Elongation factor 1-gamma-A (eef1g-a), Xenopus laevis [P26642]

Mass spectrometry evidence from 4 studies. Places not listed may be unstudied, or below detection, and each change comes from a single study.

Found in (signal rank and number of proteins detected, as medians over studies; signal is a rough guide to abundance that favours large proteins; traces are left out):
* oocytes: #89 of 5100 (1 study)
* animal cap blastomeres: #260 of 740 (1 study)

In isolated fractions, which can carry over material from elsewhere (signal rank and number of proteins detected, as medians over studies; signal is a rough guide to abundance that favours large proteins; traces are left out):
* egg extract, sucrose gradient fraction: #43 of 2000 (1 study)
* egg extract, chromatin: #120 of 500 (1 study)